Proteins co-immunoprecipitating with endogenous p62 in EGFP-expressing human HCT116 cells

Diploid HCT116 colon carcinoma cells transiently expressing EGFP as a control were treated with DMSO. p62 (SQSTM1) was immunoprecipitated with an anti-p62 antibody and compared with a non-specific mouse IgG pull-down. p62 is an autophagy receptor that collects ubiquitinated cargo into cytosolic bodies and delivers it to autophagosomes. The study asked which proteins associate with p62, with a focus on mitochondrial proteins that accumulate in p62 bodies of aneuploid cells.

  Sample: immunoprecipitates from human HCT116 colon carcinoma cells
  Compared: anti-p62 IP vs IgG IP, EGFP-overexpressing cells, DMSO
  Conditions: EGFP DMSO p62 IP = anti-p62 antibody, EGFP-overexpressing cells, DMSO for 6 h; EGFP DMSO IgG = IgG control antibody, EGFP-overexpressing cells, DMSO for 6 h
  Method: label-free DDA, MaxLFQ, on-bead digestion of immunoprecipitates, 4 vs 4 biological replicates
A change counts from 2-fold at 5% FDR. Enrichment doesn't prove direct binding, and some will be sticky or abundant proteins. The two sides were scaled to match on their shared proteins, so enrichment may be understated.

Of 247 proteins tested, 9 were enriched.

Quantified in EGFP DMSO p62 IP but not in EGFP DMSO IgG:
  DOCK7 Dedicator of cytokinesis protein 7 | 4/4 replicates
  SQSTM1 Sequestosome-1 | 4/4 replicates
  COX6C Cytochrome c oxidase subunit 6C | 4/4 replicates
  SFPQ Splicing factor, proline- and glutamine-rich | 4/4 replicates
  ATP5ME ATP synthase F(0) complex subunit e, mitochondrial | 4/4 replicates
  CHCHD3 MICOS complex subunit MIC19 | 4/4 replicates
  MRPL12 Large ribosomal subunit protein bL12m | 4/4 replicates
  HSP90B1 Endoplasmin | 4/4 replicates
  DYNC1H1 Cytoplasmic dynein 1 heavy chain 1 | 4/4 replicates

Several mitochondrial proteins were recovered only with the p62 antibody and not with IgG: the oxidative phosphorylation subunits COX6C and ATP5ME, the MICOS subunit CHCHD3 and the mitoribosomal protein MRPL12. This fits the idea that p62 can associate with mitochondrial proteins even in diploid cells.